Ppm1a, Protein phosphatase 1A in Mus musculus [P49443] (entries 1 to 169 of 338)

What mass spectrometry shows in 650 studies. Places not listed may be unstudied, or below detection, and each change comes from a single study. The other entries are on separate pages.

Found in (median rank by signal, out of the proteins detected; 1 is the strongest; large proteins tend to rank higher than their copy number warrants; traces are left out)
- midbrain — #400 of 5100 (1 study)
- hippocampal graft (Homo sapiens with Mus musculus) — #530 of 7600 (1 study)
- lung adenocarcinoma cells — #470 of 5500 (1 study)
- primary neurons — #690 of 9200 (1 study)
- frontal cortex — #660 of 5400 (2 studies, 520 to 800)
- neural retina — #870 of 6200 (2 studies, 770 to 970)
- sperm — #730 of 4200 (3 studies, 400 to 1000)
- gonadal adipose tissue — #910 of 6400 (1 study)
- thalamus — #1100 of 8800 (1 study)
- calvaria — #810 of 4600 (1 study)
- corpus callosum — #880 of 5100 (2 studies, 870 to 900)
- 3T3-L1 adipocytes — #680 of 3000 (1 study)
- prefrontal cortex — #960 of 5600 (4 studies, 700 to 1700)
- retina — #790 of 3800 (14 studies, middle half 710 to 960)
- cultured hippocampal neurons — #860 of 4400 (1 study)
- morula — #640 of 2400 (4 studies, 600 to 730)
- immortalized macrophages — #760 of 3400 (2 studies, 280 to 1200)
- intestine — #1100 of 6000 (4 studies, 930 to 2500)
- striatum — #1000 of 5100 (9 studies, middle half 760 to 1100)
- cortical neurons (Mus musculus with West Nile virus) — #980 of 4800 (1 study)
- adipose tissue — #1200 of 6500 (1 study)
- blastocyst — #940 of 4200 (5 studies, 810 to 1000)
- right ventricle — #1000 of 4800 (4 studies, 900 to 1300)
- pancreatic cancer organoids — #1100 of 5100 (1 study)
- ventral tegmental area — #880 of 3200 (1 study)
- heart left ventricle — #1100 of 4600 (4 studies, 880 to 1600)
- brown adipose tissue — #1000 of 4300 (11 studies, middle half 990 to 1400)
- cerebral cortex — #1100 of 4800 (14 studies, middle half 980 to 1300)
- cortical astrocytes — #1300 of 6500 (1 study)
- dentate gyrus — #990 of 3800 (2 studies, 780 to 1200)
- hippocampus — #1100 of 4200 (45 studies, middle half 850 to 1300)
- peripheral nerve — #890 of 2900 (1 study)
- cortex — #820 of 2500 (5 studies, 190 to 1200)
- Paneth cells (Mus musculus with Salmonella enterica) — #1100 of 4600 (1 study)
- hypothalamus — #1000 of 3900 (9 studies, middle half 880 to 1100)
- large intestine — #1400 of 7300 (1 study)
- left ventricle — #1100 of 4700 (6 studies, 910 to 1300)
- neuroblastoma tumor — #1500 of 8200 (2 studies, 1200 to 1800)
- thoracic aorta — #1500 of 7900 (1 study)
- NSC-34 cells — #1400 of 6300 (1 study)
- olfactory bulb — #1000 of 3600 (3 studies, 770 to 1100)
- cardiomyocytes — #1100 of 3900 (2 studies, 1000 to 1100)
- 4-cell embryo — #1000 of 3600 (2 studies, 870 to 1200)
- brainstem — #1200 of 5000 (2 studies, 1100 to 1400)
- diaphragm — #1400 of 6100 (1 study)
- brain — #1200 of 4400 (45 studies, middle half 1000 to 1300)
- epididymal white adipose tissue — #1200 of 4800 (5 studies, 1000 to 1800)
- nucleus accumbens — #1100 of 3600 (2 studies, 760 to 1400)
- femur — #1400 of 6200 (1 study)
- primary hepatocytes — #1300 of 4900 (2 studies, 750 to 1800)
- spinal cord macrophages — #1600 of 8400 (1 study)
- forebrain — #1200 of 4700 (2 studies, 840 to 1600)
- Paneth cells — #1200 of 4600 (1 study)
- sciatic nerve — #1200 of 4500 (5 studies, 890 to 1700)
- late 2-cell embryo — #1300 of 5200 (2 studies, 1100 to 1600)
- small intestine — #1400 of 6000 (2 studies, 1300 to 1600)
- peritoneal macrophages — #1500 of 6800 (1 study)
- liver sinusoidal endothelial cells — #1500 of 6500 (1 study)
- cortical neurons — #1400 of 5200 (8 studies, middle half 1100 to 1600)
- inhibitory forebrain neurons — #1200 of 3800 (1 study)
- cerebellum — #1200 of 3600 (11 studies, middle half 1000 to 1400)
- hepatocytes — #1500 of 5800 (4 studies, 790 to 2900)
- liver — #1300 of 4800 (83 studies, middle half 1200 to 1600)
- forebrain excitatory neurons — #1300 of 4700 (1 study)
- skeletal muscle — #1200 of 3700 (12 studies, middle half 1100 to 1300)
- visceral adipose tissue — #1600 of 6300 (2 studies, 1400 to 1700)
- kidney tubules — #1500 of 6100 (2 studies, 1400 to 1700)
- hippocampal neurons — #1700 of 7300 (2 studies, 1600 to 1800)
- stomach — #1700 of 7700 (3 studies, 1200 to 1700)
- mixed forebrain culture — #1100 of 3300 (1 study)
- subcutaneous adipose tissue — #1600 of 6200 (2 studies, 1500 to 1600)
- right atrium — #1500 of 5500 (2 studies, 1400 to 1600)
- pelvis — #1600 of 6100 (1 study)
- spinal cord — #1200 of 3400 (4 studies, 940 to 1300)
- 8-cell embryo — #900 of 1900 (4 studies, 680 to 1100)
- LLC cells — #1500 of 5500 (1 study)
- left atrium — #1500 of 5300 (2 studies)
- marginal zone B cells — #1500 of 4900 (1 study)
- splenic marginal zone B cells — #1500 of 4900 (1 study)
- lens fiber cells — #1000 of 2300 (1 study)
- subcutaneous white adipose tissue — #1600 of 6100 (3 studies, 1100 to 1800)
- rectus femoris muscle — #1100 of 2700 (1 study)
- forearm bone — #1700 of 6400 (1 study)
- heart — #1300 of 4000 (28 studies, middle half 1200 to 1500)
- gonadal white adipocytes — #1900 of 7600 (1 study)
- bone marrow — #1700 of 6200 (3 studies, 1700 to 3700)
- reticulocytes — #950 of 2000 (1 study)
- intestinal crypts — #1400 of 4100 (1 study)
- fibroblasts — #1900 of 7900 (1 study)
- peritoneal mast cells — #1500 of 4700 (1 study)
- heart infarct border zone — #1200 of 2900 (1 study)
- synovial fluid cells — #1200 of 3100 (1 study)
- jejunum — #1800 of 6700 (2 studies, 1600 to 2000)
- muscle — #1300 of 3500 (2 studies, 1100 to 1500)
- spleen — #1800 of 6600 (11 studies, middle half 1700 to 2400)
- alveolar type 2 cells — #1400 of 3700 (1 study)
- soleus muscle — #1500 of 4200 (5 studies, 1100 to 1900)
- gastric epithelial cells — #1500 of 4400 (1 study)
- glomeruli — #2200 of 9700 (1 study)
- renal proximal tubule cells — #1000 of 2000 (1 study)
- pericytes — #1600 of 5000 (1 study)
- aorta — #1500 of 4400 (3 studies, 1000 to 1600)
- podocytes — #1700 of 5500 (2 studies, 1400 to 2000)
- intestinal epithelial cells — #2000 of 7300 (1 study)
- ovary — #1900 of 6900 (2 studies, 1700 to 2100)
- skin — #1600 of 5100 (2 studies, 1200 to 2100)
- bone marrow-derived macrophages — #1800 of 6200 (8 studies, middle half 1600 to 2600)
- lung — #1700 of 5700 (19 studies, middle half 1500 to 2000)
- B16-F10 cells — #2000 of 7400 (1 study)
- thymus — #2100 of 7800 (3 studies, 1300 to 2600)
- nucleus pulposus — #1500 of 4300 (1 study)
- cultured microglia — #2000 of 7000 (1 study)
- pancreatic cancer cells — #2000 of 7100 (1 study)
- muscle-tendon junction — #1400 of 3400 (1 study)
- spinal cord neural stem cells — #1800 of 5400 (1 study)
- tenocytes — #1900 of 6200 (1 study)
- spinal cord stem cell cultures — #1700 of 4900 (1 study)
- proximal colon — #1900 of 5900 (1 study)
- cortico-hippocampal neurons — #1500 of 3800 (1 study)
- Hoxb8-derived macrophages — #1700 of 5100 (2 studies, 1700 to 1800)
- kidney — #1800 of 5500 (22 studies, middle half 1600 to 2200)
- ileum — #1900 of 6100 (1 study)
- colon epithelial cells — #1800 of 5800 (4 studies, 1500 to 3000)
- gastrocnemius muscle — #1400 of 3400 (5 studies, 1100 to 1500)
- skin fibroblasts — #1800 of 5400 (1 study)
- pancreatic islets — #1900 of 5900 (5 studies, 1400 to 2500)
- microglia — #2000 of 6300 (7 studies, 1800 to 2600)
- pluripotent stem cells — #2100 of 7000 (1 study)
- primary myoblasts — #1900 of 6000 (1 study)
- gastruloids — #1800 of 5000 (1 study)
- small cell lung cancer cells — #1900 of 5700 (1 study)
- bone marrow pro/pre-B cells — #1600 of 4200 (1 study)
- lung fibroblasts — #2100 of 7100 (1 study)
- distal colon — #2000 of 6000 (1 study)
- kidney glomerulus — #2400 of 8800 (1 study)
- tibialis anterior muscle — #1100 of 2000 (3 studies, 1000 to 1400)
- natural killer cells — #1700 of 4600 (2 studies, 1600 to 1800)
- Ba/F3 cells — #1900 of 5300 (2 studies, 1500 to 2200)
- glomerulus — #1900 of 5300 (2 studies, 1600 to 2100)
- late 1-cell embryo — #1900 of 5200 (2 studies, 1500 to 2200)
- lung neutrophils — #1600 of 4000 (2 studies, 1200 to 2100)
- BV-2 cells — #2000 of 6200 (3 studies, 2000 to 2900)
- colon (Mus musculus with Citrobacter rodentium) — #1800 of 4700 (1 study)
- activated CD4+ T cells — #1800 of 4600 (2 studies, 1600 to 2000)
- cortical cultures — #1700 of 4200 (1 study)
- Th17 cells — #2000 of 6000 (1 study)
- cortical thymic epithelial cells — #1400 of 2900 (1 study)
- naive CD4+ T cells — #1700 of 4200 (2 studies, 1600 to 1800)
- embryonic cerebral cortex — #2100 of 6200 (2 studies, 1800 to 2400)
- neocortex — #1900 of 5100 (1 study)
- Hepa 1-6 cells — #2100 of 6100 (2 studies, 1200 to 3000)
- aortic root — #1300 of 2400 (1 study)
- peritoneal exudate cells — #1800 of 4700 (1 study)
- superior mesenteric artery — #1300 of 2400 (1 study)
- naive CD8+ T cells — #1900 of 4700 (2 studies, 1700 to 2000)
- astrocytes — #2200 of 6800 (2 studies, 2100 to 2300)
- full-grown oocytes — #1600 of 3400 (1 study)
- embryo head — #2300 of 7400 (1 study)
- neural progenitor cells — #1900 of 4600 (2 studies, 1600 to 2100)
- embryonic stem cells — #2000 of 5200 (21 studies, middle half 1500 to 2500)
- tail tendon — #1300 of 2300 (1 study)
- oocytes — #1700 of 3700 (3 studies, 1500 to 1900)
- C2C12 cells — #2100 of 6100 (2 studies, 1800 to 2500)
- spleen B cells — #2100 of 5900 (2 studies, 2000 to 2200)
- circle of Willis — #1700 of 4000 (1 study)
- quadriceps muscle — #1500 of 3100 (3 studies, 1300 to 2000)
- bone marrow neutrophils — #1800 of 4000 (3 studies, 1200 to 1800)
- blood plasma — #1200 of 1900 (2 studies, 830 to 1600)
- cortical cultures (Mus musculus with Human alphaherpesvirus 1) — #1800 of 4100 (1 study)